# B2R932 (cDNA, FLJ94187, highly similar to Homo sapiens CD99 antigen (CD99), mRNA), Homo sapiens

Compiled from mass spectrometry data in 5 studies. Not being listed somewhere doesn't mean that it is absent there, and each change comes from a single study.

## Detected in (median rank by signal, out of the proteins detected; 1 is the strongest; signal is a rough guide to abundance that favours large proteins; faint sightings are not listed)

* mitral valve | #480 of 780 (1 study)
* coronary artery smooth muscle cells | #1100 of 3800 (1 study)
* hTERT-BJ-5ta fibroblasts | #1200 of 2300 (1 study)
* gingival fibroblasts (Homo sapiens with Human alphaherpesvirus 1) | #2000 of 5200 (1 study)

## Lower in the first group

* HSV-1 infection 72 h vs 0 h [human gingival fibroblasts cultured in vitro]: 1.6× (n=3)
* interferon gamma (M1 polarisation) vs M-CSF-only control [surface proteins of human monocyte-derived macrophages differentiated in culture from CD14+ blood monocytes]: 2.7× (n=2)